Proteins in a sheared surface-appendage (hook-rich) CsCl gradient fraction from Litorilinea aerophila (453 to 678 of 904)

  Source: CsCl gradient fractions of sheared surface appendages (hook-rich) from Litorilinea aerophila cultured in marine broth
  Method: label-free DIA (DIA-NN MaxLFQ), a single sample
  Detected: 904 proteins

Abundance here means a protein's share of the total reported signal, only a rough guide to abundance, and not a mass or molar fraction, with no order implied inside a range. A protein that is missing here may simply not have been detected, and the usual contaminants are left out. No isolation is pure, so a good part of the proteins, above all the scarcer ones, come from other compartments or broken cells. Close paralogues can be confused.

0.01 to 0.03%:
gene name	description
accC	biotin carboxylase
alaS	Alanine--tRNA ligase
argG	Argininosuccinate synthase
argH	Argininosuccinate lyase
aroE	Shikimate dehydrogenase (NADP(+))
atpC	ATP synthase epsilon chain
atpF	ATP synthase subunit b
atpH	ATP synthase subunit delta
cas10d	Type I-D CRISPR-associated protein Cas10d/Csc3
csm3	CRISPR system Cms endoribonuclease Csm3
cysN	Multifunctional fusion protein
dnaN	Beta sliding clamp
fabH	Beta-ketoacyl-[acyl-carrier-protein] synthase III
FKZ61_00105	Uncharacterized protein
FKZ61_00130	Heme lyase CcmF/NrfE family subunit
FKZ61_00175	Phospholipid carrier-dependent glycosyltransferase
FKZ61_00180	Phospholipid carrier-dependent glycosyltransferase
FKZ61_00210	PEP-utilising enzyme mobile domain-containing protein
FKZ61_00245	Solute-binding protein family 5 domain-containing protein
FKZ61_00260	Phosphoribosyltransferase
FKZ61_00305	arsenite-transporting ATPase
FKZ61_00370	Oligosaccharide flippase family protein
FKZ61_00520	Carbohydrate ABC transporter permease
FKZ61_00700	Aldose 1-epimerase
FKZ61_00920	MoxR family ATPase
FKZ61_00985	ABC transporter permease
FKZ61_01000	ABC transporter permease
FKZ61_01110	Methyltransferase domain-containing protein
FKZ61_01260	ABC transporter permease
FKZ61_01610	Alpha/beta hydrolase
FKZ61_01640	Glycosyltransferase
FKZ61_01680	Uncharacterized protein
FKZ61_01885	Gingipain domain-containing protein
FKZ61_01905	Quinone oxidoreductase
FKZ61_02005	S41 family peptidase
FKZ61_02130	Uncharacterized protein
FKZ61_02615	Sugar ABC transporter ATP-binding protein
FKZ61_02645	60 kDa chaperonin
FKZ61_02660	SDR family oxidoreductase
FKZ61_02875	VWA domain-containing protein
FKZ61_03020	2-oxoacid:acceptor oxidoreductase subunit alpha
FKZ61_03085	Extracellular solute-binding protein
FKZ61_03125	ABC transporter substrate-binding protein
FKZ61_03340	Aldehyde dehydrogenase family protein
FKZ61_03345	Uncharacterized protein
FKZ61_03545	Zinc-type alcohol dehydrogenase-like protein
FKZ61_03575	Iron ABC transporter substrate-binding protein
FKZ61_03580	S-adenosylmethionine-dependent methyltransferase domain-containing protein
FKZ61_03630	Fructose-bisphosphate aldolase
FKZ61_03705	CBS domain-containing protein
FKZ61_03785	Cytochrome C oxidase subunit I
FKZ61_03810	SURF1-like protein
FKZ61_03940	NAD-dependent succinate-semialdehyde dehydrogenase
FKZ61_03970	Heparinase
FKZ61_03990	Sugar ABC transporter substrate-binding protein
FKZ61_04070	DUF2088 domain-containing protein
FKZ61_04090	Gfo/Idh/MocA family oxidoreductase
FKZ61_04100	Gfo/Idh/MocA family oxidoreductase
FKZ61_04390	Uncharacterized protein
FKZ61_04640	Cytochrome ubiquinol oxidase subunit I
FKZ61_04685	Mandelate racemase/muconate lactonizing enzyme family protein
FKZ61_04990	SDR family oxidoreductase
FKZ61_05030	DUF268 domain-containing protein
FKZ61_05050	Glycosyltransferase
FKZ61_05110	Aldo/keto reductase
FKZ61_05205	Heavy metal translocating P-type ATPase
FKZ61_05255	Nucleotide sugar dehydrogenase
FKZ61_05385	ABC transporter substrate-binding protein
FKZ61_05635	ABC transporter substrate-binding protein
FKZ61_05805	Aldo/keto reductase
FKZ61_05810	Heparinase
FKZ61_06140	Glycosyltransferase
FKZ61_06170	ABC transporter ATP-binding protein
FKZ61_06320	Band 7 domain-containing protein
FKZ61_06385	SMP-30/gluconolactonase/LRE family protein
FKZ61_06400	Uncharacterized protein
FKZ61_06525	glucarate dehydratase
FKZ61_06595	ABC transporter permease
FKZ61_06600	ABC transporter substrate-binding protein
FKZ61_06680	Glycerophosphodiester phosphodiesterase
FKZ61_06765	LysM peptidoglycan-binding domain-containing protein
FKZ61_06780	Histidine phosphatase family protein
FKZ61_06815	SH3 domain-containing protein
FKZ61_06915	ABC transporter permease
FKZ61_07050	NAD(P)-dependent oxidoreductase
FKZ61_07825	Circadian input-output histidine kinase CikA
FKZ61_08265	Aldo/keto reductase
FKZ61_08520	NADH-quinone oxidoreductase subunit I
FKZ61_08525	UPF0173 metal-dependent hydrolase FKZ61_08525
FKZ61_08540	NAD(P)/FAD-dependent oxidoreductase
FKZ61_08645	S8 family serine peptidase
FKZ61_08865	ILEI/PANDER domain-containing protein
FKZ61_08950	S8 family serine peptidase
FKZ61_09100	Glycosyltransferase family 2 protein
FKZ61_09260	Uncharacterized protein
FKZ61_09325	FAD-dependent oxidoreductase
FKZ61_09355	TIGR03560 family F420-dependent LLM class oxidoreductase
FKZ61_09535	Gfo/Idh/MocA family oxidoreductase
FKZ61_09685	ABC transporter ATP-binding protein
FKZ61_09805	D-3-phosphoglycerate dehydrogenase
FKZ61_10010	Putative 4-hydroxy-4-methyl-2-oxoglutarate aldolase
FKZ61_10135	ABC transporter ATP-binding protein
FKZ61_10195	Bifunctional acetate--CoA ligase family protein/GNAT family N-acetyltransferase
FKZ61_11145	Chromosome partition protein Smc
FKZ61_11150	Glycosyltransferase family 4 protein
FKZ61_11185	Lrp/AsnC family transcriptional regulator
FKZ61_11190	Circadian input-output histidine kinase CikA
FKZ61_11210	Uncharacterized protein
FKZ61_11300	ABC transporter permease
FKZ61_11335	Mandelate racemase/muconate lactonizing enzyme family protein
FKZ61_11495	YitT family protein
FKZ61_11590	SGNH/GDSL hydrolase family protein
FKZ61_11695	DUF7402 domain-containing protein
FKZ61_11875	Hsp20/alpha crystallin family protein
FKZ61_12180	Uncharacterized protein
FKZ61_12185	S49 family peptidase
FKZ61_12320	Sulfurtransferase
FKZ61_12355	ABC transporter ATP-binding protein
FKZ61_12480	Uncharacterized protein
FKZ61_12625	AI-2E family transporter
FKZ61_12865	ABC transporter substrate-binding protein
FKZ61_13190	Polysaccharide chain length determinant N-terminal domain-containing protein
FKZ61_13240	Uncharacterized protein
FKZ61_13820	Uroporphyrinogen decarboxylase
FKZ61_14290	Deoxyhypusine synthase
FKZ61_14320	ATPase
FKZ61_14390	VWA domain-containing protein
FKZ61_14990	Universal stress protein
FKZ61_15040	Cytochrome B
FKZ61_15095	Thiamine pyrophosphate-requiring protein
FKZ61_15240	Universal stress protein
FKZ61_15585	YgeY family selenium metabolism-linked hydrolase
FKZ61_15630	2,3-bisphosphoglycerate-independent phosphoglycerate mutase
FKZ61_15650	SH3 domain-containing protein
FKZ61_15665	Caspase family protein
FKZ61_15700	Glycosyltransferase RgtA/B/C/D-like domain-containing protein
FKZ61_16070	ABC transporter substrate-binding protein
FKZ61_16100	Gfo/Idh/MocA family oxidoreductase
FKZ61_16105	Gfo/Idh/MocA family oxidoreductase
FKZ61_16120	Sulfatase-like hydrolase/transferase
FKZ61_16305	Exo-alpha-sialidase
FKZ61_16345	DNRLRE domain-containing protein
FKZ61_16500	Cytochrome aa3 subunit 2
FKZ61_16510	Pyruvate, phosphate dikinase
FKZ61_16935	Glutamate dehydrogenase
FKZ61_17035	PQQ-like beta-propeller repeat protein
FKZ61_17295	ABC transporter substrate-binding protein
FKZ61_17390	PLP-dependent aminotransferase family protein
FKZ61_17470	Citrate synthase
FKZ61_17495	Glycosyltransferase
FKZ61_17725	Extracellular solute-binding protein
FKZ61_17870	Aspartate aminotransferase family protein
FKZ61_17880	Mandelate racemase/muconate lactonizing enzyme family protein
FKZ61_18020	SD-repeat containing protein B domain-containing protein
FKZ61_18120	eRF1 domain-containing protein
FKZ61_18280	GlcNAc-PI de-N-acetylase
FKZ61_18310	GNAT family N-acetyltransferase
FKZ61_18325	M28 family peptidase
FKZ61_18335	YbbR-like domain-containing protein
FKZ61_18365	Diacylglycerol kinase family lipid kinase
FKZ61_18370	DUF3459 domain-containing protein
FKZ61_18485	GTP cyclohydrolase 1 type 2 homolog
FKZ61_18725	Uncharacterized protein
FKZ61_18740	Thiamine pyrophosphate-dependent dehydrogenase E1 component subunit alpha
FKZ61_18865	beta-fructofuranosidase
FKZ61_19290	Uncharacterized protein
FKZ61_19835	Pyridine nucleotide-disulfide oxidoreductase
FKZ61_20210	Acetylxylan esterase
FKZ61_20855	Glycosyltransferase family 1 protein
FKZ61_21395	Mandelate racemase/muconate lactonizing protein
FKZ61_21420	ABC transporter permease
FKZ61_21785	CsbD family protein
FKZ61_22000	Polysaccharide biosynthesis protein
FKZ61_22030	Sugar transferase
FKZ61_22060	Glycosyltransferase family 4 protein
FKZ61_22400	Phospholipid carrier-dependent glycosyltransferase
FKZ61_22405	Chlor_Arch_YYY domain-containing protein
FKZ61_22410	Glycosyltransferase RgtA/B/C/D-like domain-containing protein
FKZ61_22590	Uncharacterized protein
FKZ61_22760	ABC transporter permease
FKZ61_22780	Sulfatase-like hydrolase/transferase
FKZ61_23010	Rhomboid family intramembrane serine protease
FKZ61_23365	ABC transporter ATP-binding protein
FKZ61_23405	ABC transporter ATP-binding protein
FKZ61_23510	YfhO family protein
FKZ61_23540	Dipeptide ABC transporter ATP-binding protein
fumC	Fumarate hydratase class II
glgC	Glucose-1-phosphate adenylyltransferase
glnS	Glutamine--tRNA ligase
glpK	Glycerol kinase
glyQ	Multifunctional fusion protein
leuA	2-isopropylmalate synthase
lysY	Putative [LysW]-L-2-aminoadipate 6-phosphate reductase
metG	Methionine--tRNA ligase
mgtE	Magnesium transporter MgtE
nifJ	Pyruvate:ferredoxin (Flavodoxin) oxidoreductase
nuoA	NADH-quinone oxidoreductase subunit A
nuoD	Multifunctional fusion protein
pheT	Phenylalanine--tRNA ligase beta subunit
proS	Proline--tRNA ligase
purH	Bifunctional purine biosynthesis protein PurH
rho	Transcription termination factor Rho
rny	Ribonuclease Y
rplE	Large ribosomal subunit protein uL5
rplM	Large ribosomal subunit protein uL13
rplO	Large ribosomal subunit protein uL15
rplV	Large ribosomal subunit protein uL22
rplX	Large ribosomal subunit protein uL24
rpsE	Small ribosomal subunit protein uS5
rpsH	Small ribosomal subunit protein uS8
rpsK	Small ribosomal subunit protein uS11
rpsL	Small ribosomal subunit protein uS12
rpsO	Small ribosomal subunit protein uS15
rseP	Zinc metalloprotease
secA	Protein translocase subunit SecA
sppA	Signal peptide peptidase SppA
sufD	Fe-S cluster assembly protein SufD
tal	Transaldolase
topA	DNA topoisomerase 1
tpiA	Triosephosphate isomerase
trpB	Tryptophan synthase beta chain
trpD	Anthranilate phosphoribosyltransferase
trpS	Tryptophan--tRNA ligase
truD	tRNA pseudouridine synthase D
tsf	Elongation factor Ts
tyrS	Tyrosine--tRNA ligase